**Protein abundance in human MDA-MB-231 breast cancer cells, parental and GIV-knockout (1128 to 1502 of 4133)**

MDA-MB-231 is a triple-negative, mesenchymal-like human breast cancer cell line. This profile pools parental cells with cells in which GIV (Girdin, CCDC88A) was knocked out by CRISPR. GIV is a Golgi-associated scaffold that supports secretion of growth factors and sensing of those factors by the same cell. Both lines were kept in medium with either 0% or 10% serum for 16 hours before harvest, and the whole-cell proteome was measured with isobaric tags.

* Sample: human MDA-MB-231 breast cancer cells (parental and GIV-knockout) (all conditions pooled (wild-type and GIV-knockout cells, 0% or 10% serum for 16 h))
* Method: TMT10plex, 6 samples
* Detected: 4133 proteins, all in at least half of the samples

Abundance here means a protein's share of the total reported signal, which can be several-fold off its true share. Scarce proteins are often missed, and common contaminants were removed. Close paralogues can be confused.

gene_name	accession	abundance (%)
AHCTF1	Q8WYP5	0.016
MRPL58	J3KS15	0.016
DDX6	P26196	0.016
HSD17B11	Q8NBQ5	0.016
EPS15L1	Q9UBC2	0.016
POLDIP2	Q9Y2S7	0.016
STMN1	P16949	0.016
PREP	P48147	0.016
UBA6	A0AVT1	0.016
ABCF2	Q9UG63	0.016
MELTF	P08582	0.016
PSMB4	P28070	0.016
ALDH3A2	P51648	0.016
MRE11	P49959	0.016
MRPS12	O15235	0.016
TNC	E9PC84	0.016
DHFR	P00374	0.016
GOLGB1	Q14789	0.016
RRP15	Q9Y3B9	0.016
UBE2L3	P68036	0.016
MRPL16	Q9NX20	0.016
VASP	P50552	0.016
TMED4	Q7Z7H5	0.016
PSMD5	Q16401	0.016
ERLIN1	O75477	0.016
AK4	P27144	0.016
POLDIP3	Q9BY77	0.016
NCOA5	Q9HCD5	0.016
PPP1R18	Q6NYC8	0.016
PRKCA	P17252	0.016
PGRMC2	O15173	0.016
WDR3	Q9UNX4	0.016
CNN2	B4DDF4	0.016
POFUT1	Q9H488	0.016
CLGN	O14967	0.016
SLK	Q9H2G2	0.016
FAM120A	Q9NZB2	0.016
EIF4E	D6RBW1	0.016
ZC3H15	Q8WU90	0.016
RNMT	O43148	0.016
CHID1	Q9BWS9	0.016
POR	P16435	0.016
PFKL	P17858	0.016
AIP	A0A804HKH9	0.016
RAB14	P61106	0.016
CHP1	Q99653	0.015
OCIAD1	Q9NX40	0.015
OTUB1	J3KR44	0.015
AP2A1	O95782	0.015
A0A096LPI6	A0A096LPI6	0.015
SRSF2	Q01130	0.015
LUC7L3	O95232	0.015
TNKS1BP1	Q9C0C2	0.015
AP3D1	O14617	0.015
TARDBP	Q13148	0.015
HMOX2	P30519	0.015
EIF3M	Q7L2H7	0.015
KRR1	Q13601	0.015
CAPN1	P07384	0.015
SEC23A	F5H365	0.015
FKBP9	O95302	0.015
SUPT6H	Q7KZ85	0.015
PDS5B	Q9NTI5	0.015
GTF2F1	P35269	0.015
FTH1	P02794	0.015
UFL1	O94874	0.015
NUDT5	Q9UKK9	0.015
CMAS	Q8NFW8	0.015
ATP6V1A	P38606	0.015
SLC2A1	P11166	0.015
HEBP1	Q9NRV9	0.015
MRPL2	Q5T653	0.015
DHODH	Q02127	0.015
G3BP2	Q9UN86	0.015
ABCD3	P28288	0.015
CDK5RAP3	Q96JB5	0.015
POLR2A	P24928	0.015
KLC1	G5E9S8	0.015
PYCR2	Q96C36	0.015
SGPL1	O95470	0.015
FKBP1A	P62942	0.015
GORASP2	Q9H8Y8	0.015
MRPS35	P82673	0.015
SAP30BP	J3QQJ0	0.015
PTMS	P20962	0.015
SMNDC1	O75940	0.015
ARF6	P62330	0.015
PPP2R2A	P63151	0.015
DDX10	E9PIF2	0.015
TRIP10	Q15642	0.015
ANP32E	Q9BTT0	0.015
ME2	A0A1W2PPH1	0.015
ITPA	Q9BY32	0.015
KGD4	P82909	0.015
DDAH1	O94760	0.015
FAM3C	Q92520	0.015
RECQL	P46063	0.015
FERMT2	Q96AC1	0.015
TMEM43	Q9BTV4	0.014
ARHGEF1	M0QZR4	0.014
NIT2	Q9NQR4	0.014
WDR75	Q8IWA0	0.014
SACM1L	Q9NTJ5	0.014
LUZP1	Q86V48	0.014
AP1M1	K7EJL1	0.014
UBA2	Q9UBT2	0.014
UAP1	Q16222	0.014
ITGA5	P08648	0.014
NDUFA7	O95182	0.014
PNP	P00491	0.014
NUDCD1	Q96RS6	0.014
RRP1	P56182	0.014
ZC3H11A	O75152	0.014
NDUFV1	G3V0I5	0.014
SCRN1	Q12765	0.014
CAVIN3	Q969G5	0.014
RHOA	P61586	0.014
TNPO1	Q92973	0.014
PPWD1	Q96BP3	0.014
MRPL3	P09001	0.014
CRKL	P46109	0.014
SLC35B2	Q8TB61	0.014
PCNP	Q8WW12	0.014
TUBB6	Q9BUF5	0.014
PSMB7	Q99436	0.014
SYAP1	Q96A49	0.014
RALB	P11234	0.014
MIF	P14174	0.014
SNX1	Q13596	0.014
SNRPB2	P08579	0.014
TSR1	Q2NL82	0.014
LACTB	P83111	0.014
ADNP	Q9H2P0	0.014
RDH11	Q8TC12	0.014
RACGAP1	Q9H0H5	0.014
MRPL39	Q9NYK5	0.014
YWHAG	P61981	0.014
UBE2V1	Q13404	0.014
DENR	O43583	0.014
CTSZ	Q9UBR2	0.014
UFD1	Q92890	0.014
ARHGAP1	Q07960	0.014
NAP1L4	Q99733	0.014
CLIP1	P30622	0.014
LSM2	Q9Y333	0.014
KIF2A	A0A6Q8PFA6	0.014
AAAS	Q9NRG9	0.014
NAPA	P54920	0.014
SLIRP	Q9GZT3	0.014
WDR12	Q9GZL7	0.014
EPHX1	P07099	0.014
UBR4	Q5T4S7	0.014
NOP16	Q9Y3C1	0.014
YBX1	H0Y449	0.014
INF2	Q27J81	0.014
NUP107	P57740	0.014
MRPS27	Q92552	0.014
RBBP5	Q15291	0.014
CAP2	A0A087WZ15	0.014
ACSF2	Q96CM8	0.014
PITPNB	A0A0A0MSW4	0.014
DDX54	Q8TDD1	0.014
SERPINB5	P36952	0.014
COX5B	P10606	0.014
DRG1	Q9Y295	0.014
RAC1	P63000	0.014
SLC25A22	Q9H936	0.014
MOB1B	Q7L9L4	0.014
CAPZA2	P47755	0.013
NDUFS4	O43181	0.013
SLC16A3	J3QQV2	0.013
MRPL41	Q8IXM3	0.013
HEATR1	Q5T3Q7	0.013
CZIB	Q9NWV4	0.013
PSMD13	Q9UNM6	0.013
FHL2	Q14192	0.013
SDF4	A0A5F9UP49	0.013
UNC13D	Q70J99	0.013
EIF3E	A0A7I2V3I0	0.013
RAB35	F5H157	0.013
DAP3	P51398	0.013
NUMB	P49757	0.013
NDUFS6	O75380	0.013
THOC2	Q8NI27	0.013
SUPT5H	O00267	0.013
AIMP2	Q13155	0.013
BMS1	Q14692	0.013
SEC63	Q9UGP8	0.013
S100A4	P26447	0.013
LEMD2	Q8NC56	0.013
ACTR1A	P61163	0.013
TFG	A0A6Q8PFY7	0.013
PPP6C	O00743	0.013
PMPCB	O75439	0.013
ENPP1	P22413	0.013
GRSF1	F5H5I6	0.013
NCKAP1	Q9Y2A7	0.013
MRPL13	Q9BYD1	0.013
RRM1	P23921	0.013
IWS1	Q96ST2	0.013
PSMD8	R4GMR5	0.013
NDUFS8	O00217	0.013
SVIL	A0A6I8PIX7	0.013
SSR4	P51571	0.013
NOC2L	Q9Y3T9	0.013
ALDH6A1	Q02252	0.013
SUMF2	Q8NBJ7	0.013
UQCRH	P07919	0.013
TSFM	P43897	0.013
SKIC8	Q9GZS3	0.013
GNB2	P62879	0.013
IPO9	Q96P70	0.013
HNRNPH2	P55795	0.013
CTSB	E9PHZ5	0.013
IGFBP7	Q16270	0.013
PTGES2	Q9H7Z7	0.013
NUP205	Q92621	0.013
MPST	P25325	0.013
WDR82	Q6UXN9	0.013
NIPSNAP3A	Q9UFN0	0.013
TBCB	Q99426	0.013
CSNK1A1	A0A590UJ43	0.013
TBL2	E9PF19	0.013
PSMD14	O00487	0.013
STT3A	P46977	0.013
FAHD2A	Q96GK7	0.013
NIP7	Q9Y221	0.013
AP3M1	Q9Y2T2	0.013
PAF1	Q8N7H5	0.013
ACACA	Q13085	0.013
EMG1	Q92979	0.013
ILK	Q13418	0.013
OGA	O60502	0.013
SH3BGRL	O75368	0.013
HDHD5	Q9BXW7	0.013
NMT1	A0A7I2V539	0.013
RFC5	P40937	0.013
RBM15	A0A499FJY3	0.013
CC2D1A	Q6P1N0	0.013
PITPNA	F5GWE5	0.013
DKK1	O94907	0.013
WDR46	O15213	0.012
TM9SF2	Q99805	0.012
CEBPZ	Q03701	0.012
RCOR1	Q9UKL0	0.012
MRPL24	Q96A35	0.012
BAG3	O95817	0.012
BDH1	Q02338	0.012
SAMHD1	Q9Y3Z3	0.012
MPZL1	O95297	0.012
AASS	Q9UDR5	0.012
SFXN1	Q9H9B4	0.012
FLOT2	E7EMK3	0.012
CNPY3	Q9BT09	0.012
CLPB	Q9H078	0.012
PPIG	A0A7I2V5Q5	0.012
GALNT7	Q86SF2	0.012
IGF2BP3	O00425	0.012
SYMPK	Q92797	0.012
PPP1CA	P62136	0.012
HMGN5	P82970	0.012
ADRM1	Q16186	0.012
PWP1	Q13610	0.012
CIRBP	Q14011	0.012
PDE12	Q6L8Q7	0.012
HPRT1	P00492	0.012
DDX50	Q9BQ39	0.012
BYSL	Q13895	0.012
FSTL1	Q12841	0.012
USP39	B9A018	0.012
RPS29	P62273	0.012
MAP1S	Q66K74	0.012
L1CAM	P32004	0.012
MRM3	Q9HC36	0.012
YAP1	P46937	0.012
FECH	A0A499FJN5	0.012
TXNL1	O43396	0.012
RFC1	P35251	0.012
GRN	P28799	0.012
GTPBP10	A4D1E9	0.012
AFDN	A8MQ02	0.012
XPNPEP1	Q9NQW7	0.012
SFXN3	Q9BWM7	0.012
HTATSF1	O43719	0.012
PIN1	Q13526	0.012
SQSTM1	Q13501	0.012
KIFBP	A0A6Q8PHL8	0.012
GRB2	P62993	0.012
RPL37	P61927	0.012
CFL2	Q9Y281	0.012
NUP62	P37198	0.012
ACADSB	P45954	0.012
APEH	P13798	0.012
NRP1	E9PEP6	0.012
METAP2	P50579	0.012
GSR	P00390	0.012
POLR2B	C9J2Y9	0.012
CPSF2	Q9P2I0	0.012
NUP160	Q12769	0.012
MMP14	P50281	0.012
EIF3F	O00303	0.012
NPC1	O15118	0.012
NUP85	Q9BW27	0.012
FDPS	P14324	0.012
NDUFB3	O43676	0.012
LDLR	P01130	0.012
ILVBL	A1L0T0	0.012
HEXIM1	O94992	0.012
SRFBP1	Q8NEF9	0.012
EXOSC2	Q13868	0.012
SAE1	Q9UBE0	0.012
PIGT	Q969N2	0.012
LGALS3	P17931	0.012
CPT1A	P50416	0.012
MAP2K1	Q02750	0.012
ACTL6A	O96019	0.012
SWAP70	Q9UH65	0.012
RBM34	A2A2V2	0.012
PDS5A	Q29RF7	0.012
SNRPGP15	A8MWD9	0.012
PPAN	Q9NQ55	0.012
P4HA2	O15460	0.012
UBE2K	P61086	0.012
TMED2	Q15363	0.012
EFHD2	Q96C19	0.012
PGK2	P07205	0.012
CRAT	A0A7P0TBF3	0.012
LARP7	Q4G0J3	0.012
PACSIN3	A0A0C4DGG1	0.012
NIBAN1	Q9BZQ8	0.012
CBX8	Q9HC52	0.012
DNMT1	A0A7I2YQA8	0.011
TIMP3	P35625	0.011
TXNDC12	O95881	0.011
PRCC	Q92733	0.011
ACAT2	Q9BWD1	0.011
GEMIN5	Q8TEQ6	0.011
ISY1	Q9ULR0	0.011
FOSL1	P15407	0.011
MCCC1	Q96RQ3	0.011
CTSC	A0A7I2V6E3	0.011
PTGR1	F2Z3J9	0.011
EMC7	Q9NPA0	0.011
PFDN2	Q9UHV9	0.011
MDC1	Q14676	0.011
STAT1	A0A669KB53	0.011
LIMS1	P48059	0.011
RAP1B	P61224	0.011
SEC24C	P53992	0.011
AKR1A1	P14550	0.011
AIFM2	Q9BRQ8	0.011
CISD1	Q9NZ45	0.011
SGTA	A0A7I2V5Z3	0.011
LAMB1	G3XAI2	0.011
NADK2	Q4G0N4	0.011
GTF2F2	P13984	0.011
PPP5C	P53041	0.011
MAPK1	P28482	0.011
MRPS18A	Q9NVS2	0.011
MAT2B	Q9NZL9	0.011
PDP1	Q9P0J1	0.011
TAPBP	A0A0A0MSV9	0.011
RIC8A	Q9NPQ8	0.011
PBK	Q96KB5	0.011
CRK	P46108	0.011
DST	E9PHM6	0.011
RER1	O15258	0.011
NUP50	Q9UKX7	0.011
GCLM	P48507	0.011
VBP1	P61758	0.011
SEC13	P55735	0.011
HMGN4	O00479	0.011
PSMD4	P55036	0.011
NXF1	Q9UBU9	0.011
OXSR1	O95747	0.011